## Plasma membrane resident transporter 1 (PMRT1), Plasmodium falciparum

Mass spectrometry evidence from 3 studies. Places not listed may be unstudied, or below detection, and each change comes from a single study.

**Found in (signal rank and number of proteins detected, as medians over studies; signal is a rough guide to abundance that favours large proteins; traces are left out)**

  gametocytes | #1800 of 4300 (1 study)
  stage V gametocytes | #1500 of 2300 (1 study)
  cultured cells | #2100 of 4200 (1 study)

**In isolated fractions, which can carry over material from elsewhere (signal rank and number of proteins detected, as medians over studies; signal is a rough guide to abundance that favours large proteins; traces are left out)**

  gametocytes, 25-35% sucrose fraction | #390 of 1600 (1 study)